== Anaphase promoting complex subunit 7 (Anapc7), Rattus norvegicus ==

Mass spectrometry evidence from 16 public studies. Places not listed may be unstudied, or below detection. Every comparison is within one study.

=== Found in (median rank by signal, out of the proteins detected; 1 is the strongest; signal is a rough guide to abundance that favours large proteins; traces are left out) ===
  heart primordium | #1100 of 7200 (1 study)
  primitive heart tube | #1500 of 7100 (1 study)
  R28 cells | #2000 of 4200 (1 study)
  INS-1E cells | #3600 of 10000 (1 study)
  thymus | #2200 of 3800 (1 study)
  kidney | #3500 of 7600 (2 studies, 2200 to 4900)
  spinal cord | #3500 of 6900 (2 studies, 2000 to 5000)
  cultured neuronal cells | #3600 of 6300 (1 study)
  left ventricle | #3400 of 5400 (1 study)
  left atrium | #3500 of 5600 (1 study)
  right atrium | #4000 of 5700 (1 study)
  NR8383 cells | #4200 of 6000 (1 study)
  frontal cortex | #4400 of 6700 (1 study)
  neurointermediate lobe of pituitary | #4600 of 7300 (2 studies, 4600 to 4700)

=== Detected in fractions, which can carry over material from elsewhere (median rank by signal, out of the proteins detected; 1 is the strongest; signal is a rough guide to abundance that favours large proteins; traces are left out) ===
  INS-1E cells, membranes | #2400 of 9300 (1 study)

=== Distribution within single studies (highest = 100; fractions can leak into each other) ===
  fractions of INS-1E cells: cytoplasm 100, membranes 98, whole 61, nucleus 28

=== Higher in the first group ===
  membrane-enriched fraction of rat L6 myoblast cell line differentiated into myotubes; 3 days of differentiation vs undifferentiated myoblasts: 1.3-fold (n=3)
  membrane-enriched fraction of rat L6 myoblast cell line differentiated into myotubes; 7-day myotubes vs undifferentiated myoblasts: 1.4-fold (n=3)

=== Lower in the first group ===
  angiotumoroids of primary rat breast tumor cells co-cultured with adipose-derived microvascular fragments in low-attachment culture vs spheroids of rat adipose-derived microvascular fragments grown in low-attachment culture; angiotumoroid (tumor cells plus microvascular fragments) vs microvascular fragment spheroid: quantified only in MVF spheroid (n=4)

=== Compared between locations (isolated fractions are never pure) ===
  Rattus norvegicus INS-1E cells; nucleus vs total lysate: 2.3-fold lower (n=3)